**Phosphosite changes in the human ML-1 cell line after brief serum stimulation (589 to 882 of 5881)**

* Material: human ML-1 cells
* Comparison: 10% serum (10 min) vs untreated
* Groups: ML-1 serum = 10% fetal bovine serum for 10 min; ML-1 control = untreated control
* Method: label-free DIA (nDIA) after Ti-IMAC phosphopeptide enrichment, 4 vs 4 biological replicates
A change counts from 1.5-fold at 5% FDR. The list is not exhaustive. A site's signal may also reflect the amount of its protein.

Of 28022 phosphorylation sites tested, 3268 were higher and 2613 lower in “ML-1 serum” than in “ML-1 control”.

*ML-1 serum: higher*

| gene name | site | accession | protein | factor | consistent replicates |
| --- | --- | --- | --- | --- | --- |
| ATF6 | S16 | P18850 | Cyclic AMP-dependent transcription factor ATF-6 alpha | 27x | 4/4 |
| SHROOM3 | S799 | Q8TF72 | Protein Shroom3 | 27x | 4/4 |
| KANK2 | S568 | Q63ZY3 | KN motif and ankyrin repeat domain-containing protein 2 | 26x | 4/4 |
| TBC1D16 | S118 | Q8TBP0 | TBC1 domain family member 16 | 26x | 4/4 |
| PLCG1 | Y1253 | P19174 | 1-phosphatidylinositol 4,5-bisphosphate phosphodiesterase gamma-1 | 26x | 4/4 |
| EHBP1 | S787 | Q8NDI1 | EH domain-binding protein 1 | 26x | 4/4 |
| EIF2AK4 | S572 | Q9P2K8 | eIF-2-alpha kinase GCN2 | 26x | 4/4 |
| HCFC1 | T413 | P51610 | Host cell factor 1 | 26x | 4/4 |
| MAP4 | S99 | P27816 | Microtubule-associated protein 4 | 26x | 4/4 |
| ELOA | S137 | Q14241 | Elongin-A | 26x | 4/4 |
| AHNAK | S337 | Q09666 | Neuroblast differentiation-associated protein AHNAK | 26x | 4/4 |
| NAV2 | S1549 | Q8IVL1 | Neuron navigator 2 | 26x | 4/4 |
| CCDC120 | S358 | Q96HB5 | Coiled-coil domain-containing protein 120 | 26x | 4/4 |
| NCOR1 | S88 | O75376 | Nuclear receptor corepressor 1 | 26x | 4/4 |
| ARHGAP42 | S600 | A6NI28 | Rho GTPase-activating protein 42 | 26x | 4/4 |
| ARHGAP39 | T256 | Q9C0H5 | Rho GTPase-activating protein 39 | 25x | 4/4 |
| DOCK1 | T1772 | Q14185 | Dedicator of cytokinesis protein 1 | 25x | 4/4 |
| CIC | S1859 | Q96RK0 | Protein capicua homolog | 25x | 4/4 |
| AFF4 | T332 | Q9UHB7 | AF4/FMR2 family member 4 | 25x | 4/4 |
| HIRA | S538 | P54198 | Protein HIRA | 25x | 4/4 |
| PLEKHG2 | S714 | Q9H7P9 | Pleckstrin homology domain-containing family G member 2 | 25x | 4/4 |
| PRKCD | S304 | Q05655 | Protein kinase C delta type | 25x | 4/4 |
| ATAD2 | T1176 | Q6PL18 | ATPase family AAA domain-containing protein 2 | 24x | 4/4 |
| CBL | S791 | P22681 | E3 ubiquitin-protein ligase CBL | 24x | 4/4 |
| ZNF217 | S974 | O75362 | Zinc finger protein 217 | 24x | 4/4 |
| STXBP5 | S1131 | Q5T5C0 | Syntaxin-binding protein 5 | 24x | 4/4 |
| ARHGEF18 | S1348 | Q6ZSZ5 | Rho guanine nucleotide exchange factor 18 | 24x | 4/4 |
| TBC1D4 | T642 | O60343 | TBC1 domain family member 4 | 24x | 4/4 |
| ARHGEF26 | S419 | Q96DR7 | Rho guanine nucleotide exchange factor 26 | 24x | 4/4 |
| MAST4 | S1947 | O15021 | Microtubule-associated serine/threonine-protein kinase 4 | 24x | 4/4 |
| NAGPA | T219 | Q9UK23 | N-acetylglucosamine-1-phosphodiester alpha-N-acetylglucosaminidase | 24x | 4/4 |
| PSD3 | S376 | Q9NYI0 | PH and SEC7 domain-containing protein 3 | 24x | 4/4 |
| NRK | S804 | Q7Z2Y5 | Nik-related protein kinase | 24x | 4/4 |
| CKAP4 | S26 | Q07065 | Cytoskeleton-associated protein 4 | 24x | 4/4 |
| SPAG9 | S597 | O60271 | C-Jun-amino-terminal kinase-interacting protein 4 | 24x | 4/4 |
| OSMR | S877 | Q99650 | Oncostatin-M-specific receptor subunit beta | 24x | 4/4 |
| ULK1 | S775 | O75385 | Serine/threonine-protein kinase ULK1 | 24x | 4/4 |
| CAMSAP1 | S1398 | Q5T5Y3 | Calmodulin-regulated spectrin-associated protein 1 | 23x | 4/4 |
| DMD | S3552 | P11532 | Dystrophin | 23x | 4/4 |
| PPP1R13L | Y70 | Q8WUF5 | RelA-associated inhibitor | 23x | 4/4 |
| NRK | S806 | Q7Z2Y5 | Nik-related protein kinase | 23x | 4/4 |
| EEF2K | S500 | O00418 | Eukaryotic elongation factor 2 kinase | 23x | 4/4 |
| ZFYVE26 | S1780 | Q68DK2 | Zinc finger FYVE domain-containing protein 26 | 23x | 4/4 |
| LASP1 | S167 | Q14847 | LIM and SH3 domain protein 1 | 23x | 4/4 |
| SUDS3 | T244 | Q9H7L9 | Sin3 histone deacetylase corepressor complex component SDS3 | 23x | 4/4 |
| PABPC1 | T576 | P11940 | Polyadenylate-binding protein 1 | 23x | 4/4 |
| PRKD2 | S214 | Q9BZL6 | Serine/threonine-protein kinase D2 | 23x | 4/4 |
| RPS6KA1 | T359 | Q15418 | Ribosomal protein S6 kinase alpha-1 | 22x | 4/4 |
| SIPA1L3 | S97 | O60292 | Signal-induced proliferation-associated 1-like protein 3 | 22x | 4/4 |
| PDE3A | T580 | Q14432 | cGMP-inhibited 3',5'-cyclic phosphodiesterase 3A | 22x | 4/4 |
| DLGAP5 | S332 | Q15398 | Disks large-associated protein 5 | 22x | 4/4 |
| ARAP1 | S1419 | Q96P48 | Arf-GAP with Rho-GAP domain, ANK repeat and PH domain-containing protein 1 | 22x | 4/4 |
| PCIF1 | T150 | Q9H4Z3 | mRNA (2'-O-methyladenosine-N(6)-)-methyltransferase | 22x | 4/4 |
| SHROOM3 | S835 | Q8TF72 | Protein Shroom3 | 22x | 4/4 |
| MYO9A | S1747 | B2RTY4 | Unconventional myosin-IXa | 22x | 4/4 |
| RILPL1 | S361 | Q5EBL4 | RILP-like protein 1 | 22x | 4/4 |
| GAK | S1154 | O14976 | Cyclin-G-associated kinase | 22x | 4/4 |
| MAP7D1 | S452 | Q3KQU3 | MAP7 domain-containing protein 1 | 22x | 4/4 |
| DDX19A | S85 | Q9NUU7 | ATP-dependent RNA helicase DDX19A | 22x | 4/4 |
| DEPDC5 | S494 | O75140 | GATOR1 complex protein DEPDC5 | 22x | 4/4 |
| SIPA1L3 | S1617 | O60292 | Signal-induced proliferation-associated 1-like protein 3 | 22x | 4/4 |
| OTUD4 | S349 | Q01804 | OTU domain-containing protein 4 | 21x | 4/4 |
| AKAP9 | S1327 | Q99996 | A-kinase anchor protein 9 | 21x | 4/4 |
| RGL2 | S755 | O15211 | Ral guanine nucleotide dissociation stimulator-like 2 | 21x | 4/4 |
| NHSL2 | S339 | Q5HYW2 | NHS-like protein 2 | 21x | 4/4 |
| GRIP1 | S996 | Q9Y3R0 | Glutamate receptor-interacting protein 1 | 21x | 4/4 |
| ADGRG1 | S44 | Q9Y653 | Adhesion G-protein coupled receptor G1 | 21x | 4/4 |
| SETD1A | S1169 | O15047 | Histone-lysine N-methyltransferase SETD1A | 21x | 4/4 |
| PJA2 | S323 | O43164 | E3 ubiquitin-protein ligase Praja-2 | 21x | 4/4 |
| NUMA1 | S1945 | Q14980 | Nuclear mitotic apparatus protein 1 | 21x | 4/4 |
| AKT2 | S474 | P31751 | RAC-beta serine/threonine-protein kinase | 21x | 4/4 |
| LRP4 | S1417 | O75096 | Low-density lipoprotein receptor-related protein 4 | 21x | 4/4 |
| MYOF | S1749 | Q9NZM1 | Myoferlin | 21x | 4/4 |
| TFDP2 | T66 | Q14188 | Transcription factor Dp-2 | 21x | 4/4 |
| TP53BP1 | S1002 | Q12888 | TP53-binding protein 1 | 21x | 4/4 |
| FAT1 | Y154 | Q14517 | Protocadherin Fat 1 | 21x | 4/4 |
| CEP170 | S845 | Q5SW79 | Centrosomal protein of 170 kDa | 21x | 4/4 |
| ARHGEF18 | T1345 | Q6ZSZ5 | Rho guanine nucleotide exchange factor 18 | 20x | 4/4 |
| ERBB2 | S998 | P04626 | Receptor tyrosine-protein kinase erbB-2 | 20x | 4/4 |
| USP24 | S88 | Q9UPU5 | Ubiquitin carboxyl-terminal hydrolase 24 | 20x | 4/4 |
| RNF214 | S51 | Q8ND24 | RING finger protein 214 | 20x | 4/4 |
| AP1AR | S175 | Q63HQ0 | AP-1 complex-associated regulatory protein | 20x | 4/4 |
| ANKRD27 | S634 | Q96NW4 | Ankyrin repeat domain-containing protein 27 | 20x | 4/4 |
| EPS15L1 | S845 | Q9UBC2 | Epidermal growth factor receptor substrate 15-like 1 | 20x | 4/4 |
| KIRREL1 | Y653 | Q96J84 | Kin of IRRE-like protein 1 | 20x | 4/4 |
| SOCS6 | S70 | O14544 | Suppressor of cytokine signaling 6 | 20x | 4/4 |
| MAP7D2 | S148 | Q96T17 | MAP7 domain-containing protein 2 | 20x | 4/4 |
| DNAJC30 | S137 | Q96LL9 | DnaJ homolog subfamily C member 30, mitochondrial | 20x | 4/4 |
| PARP12 | S258 | Q9H0J9 | Protein mono-ADP-ribosyltransferase PARP12 | 20x | 4/4 |
| USP42 | S1148 | Q9H9J4 | Ubiquitin carboxyl-terminal hydrolase 42 | 20x | 4/4 |
| MTMR3 | S633 | Q13615 | Phosphatidylinositol-3,5-bisphosphate 3-phosphatase MTMR3 | 20x | 4/4 |
| DBN1 | S320 | Q16643 | Drebrin | 19x | 4/4 |
| RAPH1 | S1047 | Q70E73 | Ras-associated and pleckstrin homology domains-containing protein 1 | 19x | 4/4 |
| PSD | S229 | A5PKW4 | PH and SEC7 domain-containing protein 1 | 19x | 4/4 |
| ARHGEF5 | S1139 | Q12774 | Rho guanine nucleotide exchange factor 5 | 19x | 4/4 |
| GLI3 | S849 | P10071 | Transcriptional activator GLI3 | 19x | 4/4 |
| SETD1A | T1167 | O15047 | Histone-lysine N-methyltransferase SETD1A | 19x | 4/4 |
| LRRC41 | S326 | Q15345 | Leucine-rich repeat-containing protein 41 | 19x | 4/4 |
| TNS1 | S908 | Q9HBL0 | Tensin-1 | 19x | 4/4 |
| GTSE1 | S476 | Q9NYZ3 | G2 and S phase-expressed protein 1 | 19x | 4/4 |
| DCBLD2 | S720 | Q96PD2 | Discoidin, CUB and LCCL domain-containing protein 2 | 19x | 4/4 |
| RBSN | T588 | Q9H1K0 | Rabenosyn-5 | 19x | 4/4 |
| ZNF551 | S126 | Q7Z340 | Zinc finger protein 551 | 19x | 4/4 |
| ERRFI1 | Y458 | Q9UJM3 | ERBB receptor feedback inhibitor 1 | 19x | 4/4 |
| NKRF | S35 | O15226 | NF-kappa-B-repressing factor | 19x | 4/4 |
| SYNM | S1202 | O15061 | Synemin | 19x | 4/4 |
| TLK2 | S115 | Q86UE8 | Serine/threonine-protein kinase tousled-like 2 | 19x | 4/4 |
| RAPH1 | T1153 | Q70E73 | Ras-associated and pleckstrin homology domains-containing protein 1 | 19x | 4/4 |
| ABRAXAS2 | S272 | Q15018 | BRISC complex subunit Abraxas 2 | 19x | 4/4 |
| GPATCH2L | S296 | Q9NWQ4 | G patch domain-containing protein 2-like | 19x | 4/4 |
| TRAPPC9 | S569 | Q96Q05 | Trafficking protein particle complex subunit 9 | 19x | 4/4 |
| RGPD4 | S622 | Q7Z3J3 | RanBP2-like and GRIP domain-containing protein 4 | 19x | 4/4 |
| DDX17 | S672 | Q92841 | Probable ATP-dependent RNA helicase DDX17 | 19x | 4/4 |
| ARHGEF1 | S267 | Q92888 | Rho guanine nucleotide exchange factor 1 | 19x | 4/4 |
| RNPEP | S19 | Q9H4A4 | Aminopeptidase B | 19x | 4/4 |
| FAM83H | S1025 | Q6ZRV2 | Protein FAM83H | 18x | 4/4 |
| SIPA1L2 | S284 | Q9P2F8 | Signal-induced proliferation-associated 1-like protein 2 | 18x | 4/4 |
| IFI16 | T428 | Q16666 | Gamma-interferon-inducible protein 16 | 18x | 4/4 |
| PSD | S230 | A5PKW4 | PH and SEC7 domain-containing protein 1 | 18x | 4/4 |
| ZNF526 | S190 | Q8TF50 | Zinc finger protein 526 | 18x | 4/4 |
| PDLIM3 | S89 | Q53GG5 | PDZ and LIM domain protein 3 | 18x | 4/4 |
| TLK2 | S117 | Q86UE8 | Serine/threonine-protein kinase tousled-like 2 | 18x | 4/4 |
| ABCA2 | S1118 | Q9BZC7 | ATP-binding cassette sub-family A member 2 | 18x | 4/4 |
| AHNAK | S521 | Q09666 | Neuroblast differentiation-associated protein AHNAK | 18x | 4/4 |
| TCAF2 | S478 | A6NFQ2 | TRPM8 channel-associated factor 2 | 18x | 4/4 |
| MRTFB | S541 | Q9ULH7 | Myocardin-related transcription factor B | 18x | 4/4 |
| ZNF281 | S238 | Q9Y2X9 | Zinc finger protein 281 | 18x | 4/4 |
| KMT2A | S2151 | Q03164 | Histone-lysine N-methyltransferase 2A | 18x | 4/4 |
| USP34 | S681 | Q70CQ2 | Ubiquitin carboxyl-terminal hydrolase 34 | 18x | 4/4 |
| PGK1 | Y76 | P00558 | Phosphoglycerate kinase 1 | 18x | 4/4 |
| CCDC88C | S1428 | Q9P219 | Protein Daple | 18x | 4/4 |
| PPIP5K2 | S1091 | O43314 | Inositol hexakisphosphate and diphosphoinositol-pentakisphosphate kinase 2 | 18x | 4/4 |
| MAVS | S373 | Q7Z434 | Mitochondrial antiviral-signaling protein | 17x | 4/4 |
| UBR3 | S1199 | Q6ZT12 | E3 ubiquitin-protein ligase UBR3 | 17x | 4/4 |
| FAM117A | S355 | Q9C073 | Protein FAM117A | 17x | 4/4 |
| RIN2 | T392 | Q8WYP3 | Ras and Rab interactor 2 | 17x | 4/4 |
| ARHGEF40 | T1517 | Q8TER5 | Rho guanine nucleotide exchange factor 40 | 17x | 4/4 |
| PRKD1 | S237 | Q15139 | Serine/threonine-protein kinase D1 | 17x | 4/4 |
| RPS2 | T285 | P15880 | Small ribosomal subunit protein uS5 | 17x | 4/4 |
| TASOR | S945 | Q9UK61 | Protein TASOR | 17x | 4/4 |
| OTUD4 | S905 | Q01804 | OTU domain-containing protein 4 | 17x | 4/4 |
| SRRM2 | S2690 | Q9UQ35 | Serine/arginine repetitive matrix protein 2 | 17x | 4/4 |
| ARHGAP21 | Y756 | Q5T5U3 | Rho GTPase-activating protein 21 | 17x | 4/4 |
| SETX | S978 | Q7Z333 | Probable helicase senataxin | 17x | 4/4 |
| PDLIM4 | T122 | P50479 | PDZ and LIM domain protein 4 | 17x | 4/4 |
| PRMT1 | S121 | Q99873 | Protein arginine N-methyltransferase 1 | 17x | 4/4 |
| ABR | T74 | Q12979 | Active breakpoint cluster region-related protein | 17x | 4/4 |

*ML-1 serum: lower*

| symbol | residue | protein id | protein name | factor | consistent replicates |
| --- | --- | --- | --- | --- | --- |
| RFLNB | S71 | Q8N5W9 | Refilin-B | 25x | 4/4 |
| TLK1 | S105 | Q9UKI8 | Serine/threonine-protein kinase tousled-like 1 | 25x | 4/4 |
| LZTS3 | T207 | O60299 | Leucine zipper putative tumor suppressor 3 | 25x | 4/4 |
| EPC2 | Y177 | Q52LR7 | Enhancer of polycomb homolog 2 | 25x | 4/4 |
| GPATCH2L | S86 | Q9NWQ4 | G patch domain-containing protein 2-like | 24x | 4/4 |
| GRB10 | S428 | Q13322 | Growth factor receptor-bound protein 10 | 24x | 4/4 |
| MAP3K4 | S178 | Q9Y6R4 | Mitogen-activated protein kinase kinase kinase 4 | 24x | 4/4 |
| TJP2 | S702 | Q9UDY2 | Tight junction protein 2 | 24x | 4/4 |
| NYAP2 | T623 | Q9P242 | Neuronal tyrosine-phosphorylated phosphoinositide-3-kinase adapter 2 | 24x | 4/4 |
| PEAK1 | S878 | Q9H792 | Inactive tyrosine-protein kinase PEAK1 | 24x | 4/4 |
| CFAP97 | S482 | Q9P2B7 | Cilia- and flagella-associated protein 97 | 24x | 4/4 |
| STX18 | S34 | Q9P2W9 | Syntaxin-18 | 24x | 4/4 |
| GOT1 | S138 | P17174 | Aspartate aminotransferase, cytoplasmic | 24x | 4/4 |
| AFF4 | S176 | Q9UHB7 | AF4/FMR2 family member 4 | 23x | 4/4 |
| BCAR3 | S182 | O75815 | Breast cancer anti-estrogen resistance protein 3 | 23x | 4/4 |
| AGAP3 | T324 | Q96P47 | Arf-GAP with GTPase, ANK repeat and PH domain-containing protein 3 | 23x | 4/4 |
| CSNK1D | T344 | P48730 | Casein kinase I isoform delta | 23x | 4/4 |
| SH3PXD2A | S1043 | Q5TCZ1 | SH3 and PX domain-containing protein 2A | 23x | 4/4 |
| PIP5K1A | S479 | Q99755 | Phosphatidylinositol 4-phosphate 5-kinase type-1 alpha | 23x | 4/4 |
| VCPIP1 | S994 | Q96JH7 | Deubiquitinating protein VCPIP1 | 23x | 4/4 |
| ST13 | S181 | P50502 | Hsc70-interacting protein | 23x | 4/4 |
| KIFC1 | S33 | Q9BW19 | Kinesin-like protein KIFC1 | 23x | 4/4 |
| UBAP2L | S95 | Q14157 | Ubiquitin-associated protein 2-like | 23x | 4/4 |
| POM121C | S322 | A8CG34 | Nuclear envelope pore membrane protein POM 121C | 23x | 4/4 |
| PPP1R12B | S687 | O60237 | Protein phosphatase 1 regulatory subunit 12B | 23x | 4/4 |
| CRB2 | S1274 | Q5IJ48 | Protein crumbs homolog 2 | 23x | 4/4 |
| KIF26B | S1958 | Q2KJY2 | Kinesin-like protein KIF26B | 23x | 4/4 |
| MDC1 | T659 | Q14676 | Mediator of DNA damage checkpoint protein 1 | 23x | 4/4 |
| ABL2 | S72 | P42684 | Tyrosine-protein kinase ABL2 | 23x | 4/4 |
| MBD1 | S391 | Q9UIS9 | Methyl-CpG-binding domain protein 1 | 22x | 4/4 |
| TMEM94 | Y369 | Q12767 | Transmembrane protein 94 | 22x | 4/4 |
| RANBP9 | S487 | Q96S59 | Ran-binding protein 9 | 22x | 4/4 |
| RIOK2 | S380 | Q9BVS4 | Serine/threonine-protein kinase RIO2 | 22x | 4/4 |
| VPS51 | S663 | Q9UID3 | Vacuolar protein sorting-associated protein 51 homolog | 22x | 4/4 |
| MSL2 | S211 | Q9HCI7 | E3 ubiquitin-protein ligase MSL2 | 22x | 4/4 |
| TBC1D17 | S613 | Q9HA65 | TBC1 domain family member 17 | 22x | 4/4 |
| DLG1 | S568 | Q12959 | Disks large homolog 1 | 22x | 4/4 |
| MAP3K12 | S609 | Q12852 | Mitogen-activated protein kinase kinase kinase 12 | 22x | 4/4 |
| CEP95 | S451 | Q96GE4 | Centrosomal protein of 95 kDa | 22x | 4/4 |
| PLEKHG1 | S63 | Q9ULL1 | Pleckstrin homology domain-containing family G member 1 | 22x | 4/4 |
| FASTK | S45 | Q14296 | Fas-activated serine/threonine kinase | 22x | 4/4 |
| HSPA9 | S162 | P38646 | Stress-70 protein, mitochondrial | 22x | 4/4 |
| EAF2 | S154 | Q96CJ1 | ELL-associated factor 2 | 22x | 4/4 |
| FAM171A1 | S644 | Q5VUB5 | Protein FAM171A1 | 22x | 4/4 |
| RELA | S316 | Q04206 | Transcription factor p65 | 22x | 4/4 |
| ELAC2 | S208 | Q9BQ52 | Zinc phosphodiesterase ELAC protein 2 | 22x | 4/4 |
| USP8 | S153 | P40818 | Ubiquitin carboxyl-terminal hydrolase 8 | 22x | 4/4 |
| ARHGAP32 | S1058 | A7KAX9 | Rho GTPase-activating protein 32 | 21x | 4/4 |
| RNF20 | S136 | Q5VTR2 | E3 ubiquitin-protein ligase BRE1A | 21x | 4/4 |
| NES | S465 | P48681 | Nestin | 21x | 4/4 |
| VRK2 | S396 | Q86Y07 | Serine/threonine-protein kinase VRK2 | 21x | 4/4 |
| AMPD2 | T63 | Q01433 | AMP deaminase 2 | 21x | 4/4 |
| TIMM8A | S96 | O60220 | Mitochondrial import inner membrane translocase subunit Tim8 A | 21x | 4/4 |
| FAM120A | T655 | Q9NZB2 | Constitutive coactivator of PPAR-gamma-like protein 1 | 21x | 4/4 |
| ARL13B | S421 | Q3SXY8 | ADP-ribosylation factor-like protein 13B | 20x | 4/4 |
| PTPN12 | S567 | Q05209 | Tyrosine-protein phosphatase non-receptor type 12 | 20x | 4/4 |
| FLNA | T1978 | P21333 | Filamin-A | 20x | 4/4 |
| PTPN21 | S660 | Q16825 | Tyrosine-protein phosphatase non-receptor type 21 | 20x | 4/4 |
| PPP1R12A | S509 | O14974 | Protein phosphatase 1 regulatory subunit 12A | 20x | 4/4 |
| HERC1 | T1429 | Q15751 | Probable E3 ubiquitin-protein ligase HERC1 | 20x | 4/4 |
| JUND | S255 | P17535 | Transcription factor JunD | 20x | 4/4 |
| RGCC | S101 | Q9H4X1 | Regulator of cell cycle RGCC | 20x | 4/4 |
| CCDC120 | S360 | Q96HB5 | Coiled-coil domain-containing protein 120 | 20x | 4/4 |
| PHLDB1 | S539 | Q86UU1 | Pleckstrin homology-like domain family B member 1 | 20x | 4/4 |
| RIPK2 | S396 | O43353 | Receptor-interacting serine/threonine-protein kinase 2 | 20x | 4/4 |
| SLCO3A1 | T674 | Q9UIG8 | Solute carrier organic anion transporter family member 3A1 | 20x | 4/4 |
| USP15 | T237 | Q9Y4E8 | Ubiquitin carboxyl-terminal hydrolase 15 | 20x | 4/4 |
| DIP2A | S162 | Q14689 | Disco-interacting protein 2 homolog A | 19x | 4/4 |
| ARHGAP12 | S215 | Q8IWW6 | Rho GTPase-activating protein 12 | 19x | 4/4 |
| TAF2 | T1182 | Q6P1X5 | Transcription initiation factor TFIID subunit 2 | 19x | 4/4 |
| FAM171A1 | S544 | Q5VUB5 | Protein FAM171A1 | 19x | 4/4 |
| DOCK9 | S1240 | Q9BZ29 | Dedicator of cytokinesis protein 9 | 19x | 4/4 |
| PKP4 | Y1094 | Q99569 | Plakophilin-4 | 19x | 4/4 |
| PAICS | S276 | P22234 | Bifunctional phosphoribosylaminoimidazole carboxylase/phosphoribosylaminoimidazole succinocarboxamide synthetase | 19x | 4/4 |
| TMEM200A | S397 | Q86VY9 | Transmembrane protein 200A | 19x | 4/4 |
| MYRF | S261 | Q9Y2G1 | Myelin regulatory factor | 19x | 4/4 |
| PPM1G | S325 | O15355 | Protein phosphatase 1G | 19x | 4/4 |
| NFIL3 | S182 | Q16649 | Nuclear factor interleukin-3-regulated protein | 19x | 4/4 |
| ICE2 | S601 | Q659A1 | Little elongation complex subunit 2 | 19x | 4/4 |
| SIPA1L3 | T1387 | O60292 | Signal-induced proliferation-associated 1-like protein 3 | 19x | 4/4 |
| CIC | S2318 | Q96RK0 | Protein capicua homolog | 18x | 4/4 |
| RRAGC | S2 | Q9HB90 | Ras-related GTP-binding protein C | 18x | 4/4 |
| SRCIN1 | S324 | Q9C0H9 | SRC kinase signaling inhibitor 1 | 18x | 4/4 |
| TANC2 | S1744 | Q9HCD6 | Protein TANC2 | 18x | 4/4 |
| PRR5 | S14 | P85299 | Proline-rich protein 5 | 18x | 4/4 |
| FAM171A2 | S789 | A8MVW0 | Protein FAM171A2 | 18x | 4/4 |
| AHNAK2 | S2996 | Q8IVF2 | Protein AHNAK2 | 18x | 4/4 |
| SH3BP1 | T601 | Q9Y3L3 | SH3 domain-binding protein 1 | 18x | 4/4 |
| RERE | T144 | Q9P2R6 | Arginine-glutamic acid dipeptide repeats protein | 18x | 4/4 |
| TACC2 | T2458 | O95359 | Transforming acidic coiled-coil-containing protein 2 | 18x | 4/4 |
| SRP72 | S3 | O76094 | Signal recognition particle subunit SRP72 | 18x | 4/4 |
| RAPGEF1 | S253 | Q13905 | Rap guanine nucleotide exchange factor 1 | 18x | 4/4 |
| IKBKB | S692 | O14920 | Inhibitor of nuclear factor kappa-B kinase subunit beta | 18x | 4/4 |
| MACO1 | Y626 | Q8N5G2 | Macoilin | 18x | 4/4 |
| APBB2 | S44 | Q92870 | Amyloid beta precursor protein binding family B member 2 | 17x | 4/4 |
| KIAA1191 | S183 | Q96A73 | Putative monooxygenase p33MONOX | 17x | 4/4 |
| FAM171A1 | S494 | Q5VUB5 | Protein FAM171A1 | 17x | 4/4 |
| CDR2 | S415 | Q01850 | Cerebellar degeneration-related protein 2 | 17x | 4/4 |
| MIA3 | S1884 | Q5JRA6 | Transport and Golgi organization protein 1 homolog | 17x | 4/4 |
| EFR3A | S791 | Q14156 | Protein EFR3 homolog A | 17x | 4/4 |
| LDHA | T74 | P00338 | L-lactate dehydrogenase A chain | 17x | 4/4 |
| HIPK1 | S1200 | Q86Z02 | Homeodomain-interacting protein kinase 1 | 17x | 4/4 |
| SNAP29 | S77 | O95721 | Synaptosomal-associated protein 29 | 17x | 4/4 |
| DAPK1 | S368 | P53355 | Death-associated protein kinase 1 | 17x | 4/4 |
| WWC3 | S586 | Q9ULE0 | Protein WWC3 | 17x | 4/4 |
| GLCCI1 | S286 | Q86VQ1 | Glucocorticoid-induced transcript 1 protein | 17x | 4/4 |
| PRR12 | S444 | Q9ULL5 | Proline-rich protein 12 | 17x | 4/4 |
| HNRNPA0 | S19 | Q13151 | Heterogeneous nuclear ribonucleoprotein A0 | 17x | 4/4 |
| NR2C2 | S46 | P49116 | Nuclear receptor subfamily 2 group C member 2 | 17x | 4/4 |
| SLX4 | S884 | Q8IY92 | Structure-specific endonuclease subunit SLX4 | 17x | 4/4 |
| ARPC1B | S311 | O15143 | Actin-related protein 2/3 complex subunit 1B | 17x | 4/4 |
| OSTM1 | S333 | Q86WC4 | Osteopetrosis-associated transmembrane protein 1 | 17x | 4/4 |
| CYREN | S125 | Q9BWK5 | Cell cycle regulator of non-homologous end joining | 17x | 4/4 |
| NETO1 | S520 | Q8TDF5 | Neuropilin and tolloid-like protein 1 | 17x | 4/4 |
| PGBD3 | T93 | Q8N328 | PiggyBac transposable element-derived protein 3 | 16x | 4/4 |
| AGAP3 | T326 | Q96P47 | Arf-GAP with GTPase, ANK repeat and PH domain-containing protein 3 | 16x | 4/4 |
| R3HDM1 | S302 | Q15032 | R3H domain-containing protein 1 | 16x | 4/4 |
| NHSL3 | S529 | Q9P206 | NHS-like protein 3 | 16x | 4/4 |
| PML | S38 | P29590 | Protein PML | 16x | 4/4 |
| CTTNBP2NL | Y447 | Q9P2B4 | CTTNBP2 N-terminal-like protein | 16x | 4/4 |
| PRKX | T203 | P51817 | cAMP-dependent protein kinase catalytic subunit PRKX | 16x | 4/4 |
| SMCR8 | S606 | Q8TEV9 | Guanine nucleotide exchange protein SMCR8 | 16x | 4/4 |
| RCSD1 | S126 | Q6JBY9 | CapZ-interacting protein | 16x | 4/4 |
| RBMS2 | S35 | Q15434 | RNA-binding motif, single-stranded-interacting protein 2 | 16x | 4/4 |
| YKT6 | T117 | O15498 | Synaptobrevin homolog YKT6 | 16x | 4/4 |
| PRKCA | T495 | P17252 | Protein kinase C alpha type | 16x | 4/4 |
| FRMD5 | S363 | Q7Z6J6 | FERM domain-containing protein 5 | 16x | 4/4 |
| CROCC | S2009 | Q5TZA2 | Rootletin | 16x | 4/4 |
| NUP160 | S492 | Q12769 | Nuclear pore complex protein Nup160 | 16x | 4/4 |
| IDH3A | S167 | P50213 | Isocitrate dehydrogenase [NAD] subunit alpha, mitochondrial | 16x | 4/4 |
| DNTTIP2 | S483 | Q5QJE6 | Deoxynucleotidyltransferase terminal-interacting protein 2 | 16x | 4/4 |
| CCP110 | S370 | O43303 | Centriolar coiled-coil protein of 110 kDa | 16x | 4/4 |
| SCAP | S937 | Q12770 | Sterol regulatory element-binding protein cleavage-activating protein | 16x | 4/4 |
| MAML1 | S932 | Q92585 | Mastermind-like protein 1 | 16x | 4/4 |
| MAP1B | T1517 | P46821 | Microtubule-associated protein 1B | 16x | 4/4 |
| KIF26B | S1018 | Q2KJY2 | Kinesin-like protein KIF26B | 15x | 4/4 |
| INPP5E | S168 | Q9NRR6 | Phosphatidylinositol polyphosphate 5-phosphatase type IV | 15x | 4/4 |
| ISCA2 | S29 | Q86U28 | Iron-sulfur cluster assembly 2 homolog, mitochondrial | 15x | 4/4 |
| PLCB4 | T886 | Q15147 | 1-phosphatidylinositol 4,5-bisphosphate phosphodiesterase beta-4 | 15x | 4/4 |
| EHBP1L1 | T454 | Q8N3D4 | EH domain-binding protein 1-like protein 1 | 15x | 4/4 |
| NUP210 | S1848 | Q8TEM1 | Nuclear pore membrane glycoprotein 210 | 15x | 4/4 |
| DENND2B | S550 | P78524 | DENN domain-containing protein 2B | 15x | 4/4 |
| BOD1L1 | S1323 | Q8NFC6 | Biorientation of chromosomes in cell division protein 1-like 1 | 15x | 4/4 |
| WIPI1 | S380 | Q5MNZ9 | WD repeat domain phosphoinositide-interacting protein 1 | 15x | 4/4 |
| DYNC1H1 | S3917 | Q14204 | Cytoplasmic dynein 1 heavy chain 1 | 15x | 4/4 |
| FMNL1 | S184 | O95466 | Formin-like protein 1 | 15x | 4/4 |
| PFKFB2 | T475 | O60825 | 6-phosphofructo-2-kinase/fructose-2,6-bisphosphatase 2 | 15x | 4/4 |